PP_4037 (Glutamate synthase, small subunit, putative) in Pseudomonas putida

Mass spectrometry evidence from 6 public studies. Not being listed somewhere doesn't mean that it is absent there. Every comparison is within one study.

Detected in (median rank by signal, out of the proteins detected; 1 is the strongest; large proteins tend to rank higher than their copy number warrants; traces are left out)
cultured cells — #160 of 1800 (6 studies, 110 to 510)

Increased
fleQ deletion vs parent strain [engineered Pseudomonas putida KT2440 strain 2162 cells]: 2.9x (n=4)
gacA deletion vs parent strain [engineered Pseudomonas putida KT2440 strain 2162 cells]: 4.6x (n=4)
evolved strain LSM1 vs parental strain JE3692, both in high sugar mixture medium [cells of engineered Pseudomonas putida KT2440 strains]: 2.8x (n=4)
48 h vs 8 h in tubes [Pseudomonas putida KT2440 engineered strain 2595]: 1.6x (n=3)

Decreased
1 g/L isoprenol vs no isoprenol [Pseudomonas putida KT2440 carrying an empty vector]: 2.4x (n=4)
gacA E197K and fabB L77P double mutant vs parental strain, both grown in 100 mM acetate [genome-reduced Pseudomonas putida KT2440 SEM1.4 cells grown on acetate minimal medium]: 1.9x (n=4)